**Felis catus RANBP1 RanBD1 domain-containing protein**

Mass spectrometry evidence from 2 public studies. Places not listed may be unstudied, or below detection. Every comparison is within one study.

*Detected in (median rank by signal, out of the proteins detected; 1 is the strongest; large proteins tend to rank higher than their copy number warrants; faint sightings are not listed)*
- oocytes [no. 760 of 3200 (1 study)]
- renal medulla [no. 1100 of 2400 (1 study)]
- renal cortex [no. 1500 of 2600 (1 study)]